mas – Probable multifunctional mycocerosic acid synthase membrane-associated Mas, Mycobacterium tuberculosis

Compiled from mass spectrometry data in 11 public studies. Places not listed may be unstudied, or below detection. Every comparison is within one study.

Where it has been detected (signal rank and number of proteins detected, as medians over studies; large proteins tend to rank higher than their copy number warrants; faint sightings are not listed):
- cultured cells [no. 160 of 2100 (10 studies, middle half 58 to 220)]

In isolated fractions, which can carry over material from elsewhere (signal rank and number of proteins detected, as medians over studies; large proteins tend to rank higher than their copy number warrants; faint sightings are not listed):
- cultured cells, inner membrane domain [no. 42 of 570 (1 study)]
- cultured cells, culture medium [no. 210 of 780 (1 study)]

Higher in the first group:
- Mycobacterium tuberculosis H37Ra cells grown in 7H9 medium with OADC; corramycin (0.125x MIC, 5 d) vs DMSO: 1.8-fold (n=4)